== UGT87A2 (UDP-glycosyltransferase 87A2), Arabidopsis thaliana [O64733] ==

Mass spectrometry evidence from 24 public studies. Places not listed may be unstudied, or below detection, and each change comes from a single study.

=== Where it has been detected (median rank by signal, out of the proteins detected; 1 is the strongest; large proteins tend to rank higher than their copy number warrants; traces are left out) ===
  seed — no. 2100 of 7800 (1 study)
  cultured cells — no. 1800 of 5100 (2 studies, 1600 to 2000)
  whole plant — no. 2100 of 4900 (3 studies, 2000 to 2300)
  cell suspension culture — no. 2200 of 4800 (1 study)
  seedling — no. 2700 of 5400 (6 studies, 2200 to 3800)
  leaf — no. 2200 of 3700 (1 study)
  root — no. 3600 of 7100 (2 studies, 3000 to 4200)

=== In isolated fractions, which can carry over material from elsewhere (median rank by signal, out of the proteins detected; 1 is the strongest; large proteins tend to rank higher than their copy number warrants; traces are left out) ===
  cell suspension culture, soluble fraction — no. 1600 of 6000 (1 study)

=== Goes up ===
  leaves of mature rosette of Arabidopsis thaliana; ciaf1-1 mutant vs wild type Col-0: 1.6× (n=2)
  leaves of Arabidopsis thaliana; amiNAA10 knockdown vs wild type: 2.5× (n=3)
  leaves of 28-day-old Arabidopsis thaliana plants; pNHP1 line vs wild type: 8.4× (n=3)
  leaves of 28-day-old Arabidopsis thaliana plants; pNHP2 line vs wild type: 9.3× (n=3)
  seeds of Arabidopsis thaliana accession Cvi-0 vs seeds of Arabidopsis thaliana accession Col-0; Cvi-0 vs Col-0, imbibed seeds, polysomal fraction: 3.7× (n=3)
  12-day-old Arabidopsis thaliana seedlings; snap33-1 mutant vs wild type: 3.5× (n=3)
  whole Arabidopsis thaliana plants; var1-1 mutant vs wild type, under cold stress at 12 °C: 17× (n=3)
  shoots of 14-day-old Arabidopsis thaliana seedlings grown on MS Gelzan plates; proUBQ10::sfGFP-MfnG (OMY-producing) vs wild type: 2.5× (n=3)
  Arabidopsis thaliana Col-0 plants; nitrogen starvation vs control with nitrogen: 2.4× (n=4)
  Arabidopsis thaliana plants; carbon starvation vs control with carbon, in atg5 knockout: 2.8× (n=4)
  Arabidopsis thaliana plants; nitrogen starvation vs control with nitrogen, in atg5 knockout: 4.8× (n=4)
  Arabidopsis thaliana plants; carbon starvation vs control with carbon, in atg7 knockout: 2.2× (n=4); this study has 3 more such comparisons

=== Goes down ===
  roots of 11-day-old Arabidopsis thaliana seedlings; 10 mM KNO3 vs 1 mM KNO3, in nlp7 mutant: 4.1× (n=4)
  roots of 11-day-old Arabidopsis thaliana seedlings; 10 mM KNO3 vs 1 mM KNO3, in anac mutant: 5.6× (n=3)
  seeds of Arabidopsis thaliana accession Col-0; imbibed (48 h) vs freshly harvested seeds, polysomal fraction: 3.8× (n=3)